ZMO1683 L-asparaginase, type II, Zymomonas mobilis

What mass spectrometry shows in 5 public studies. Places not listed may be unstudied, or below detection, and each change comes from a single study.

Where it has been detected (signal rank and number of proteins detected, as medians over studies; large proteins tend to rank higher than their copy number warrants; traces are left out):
* cultured cells [#870 of 1500 (5 studies, 840 to 1100)]

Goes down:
* extracellular fraction (culture supernatant) of Zymomonas mobilis ZM4 expressing Caulobacter crescentus glycosyl hydrolase GH3; cellobiose-adapted growth vs glucose growth: 2.1x (n=3)
* Zymomonas mobilis ZM4 cultures grown anaerobically; 0.15 M isobutanol vs untreated minimal medium: 2.3x (n=4)